== Staphylococcus aureus SAUSA300_1648 Putative NADP-dependent malic enzyme ==

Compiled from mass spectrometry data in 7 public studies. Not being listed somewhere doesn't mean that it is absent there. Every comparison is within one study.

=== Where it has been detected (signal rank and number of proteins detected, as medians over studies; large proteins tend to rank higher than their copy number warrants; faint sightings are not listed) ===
cultured cells | rank 230 of 1400 (7 studies, 180 to 350)

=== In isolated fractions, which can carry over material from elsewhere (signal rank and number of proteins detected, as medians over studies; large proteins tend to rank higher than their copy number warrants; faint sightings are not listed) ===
cultured cells, culture medium | rank 300 of 1400 (1 study)

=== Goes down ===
cefazolin (16 µg/mL) vs untreated [Staphylococcus aureus USA300 JE2 cultures in BHI broth]: 1.6× (n=3)